## sorting and assembly machinery component 50 homolog isoform X1 (XP_020947062.1), Sus scrofa

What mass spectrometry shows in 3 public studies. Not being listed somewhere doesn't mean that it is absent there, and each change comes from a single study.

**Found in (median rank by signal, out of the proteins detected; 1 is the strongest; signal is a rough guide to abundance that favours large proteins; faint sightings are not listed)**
  skeletal muscle (thigh) | rank 570 of 1700 (1 study)
  skeletal muscle (upper arm) | rank 580 of 1600 (1 study)
  skeletal muscle | rank 810 of 1400 (1 study)
  muscle satellite cells | rank 1300 of 2700 (1 study)